Title: COPS6 (COP9 signalosome complex subunit 6) in Bos taurus [A6QQ21]

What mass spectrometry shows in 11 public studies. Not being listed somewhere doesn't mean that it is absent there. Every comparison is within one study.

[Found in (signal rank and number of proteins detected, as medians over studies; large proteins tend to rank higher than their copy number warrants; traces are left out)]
submandibular gland  #590 of 3100 (1 study)
anterior pituitary  #1300 of 3800 (1 study)
rumen epithelium  #1200 of 3000 (1 study)
arcuate nucleus  #1500 of 4300 (1 study)
vitreous humor  #810 of 1200 (1 study)
testis  #1600 of 4400 (1 study)
granulosa cells  #1600 of 4100 (1 study)
kidney  #2000 of 5200 (1 study)
myoblasts  #2400 of 4800 (1 study)

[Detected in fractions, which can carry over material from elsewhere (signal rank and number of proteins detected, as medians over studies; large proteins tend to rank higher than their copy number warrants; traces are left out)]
vitreous humor, extracellular vesicles  #250 of 970 (1 study)
oviduct, decellularized extracellular matrix  #610 of 2500 (1 study)

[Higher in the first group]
corpus luteum of German Fleckvieh dairy cows | pregnancy month >7 vs month 1-2 | 1.5x (n=8)
primary bovine myoblast lines derived from skeletal muscle and expanded in culture | conventional differentiation medium vs undifferentiated myoblasts in myoblast medium | 1.8x (n=2)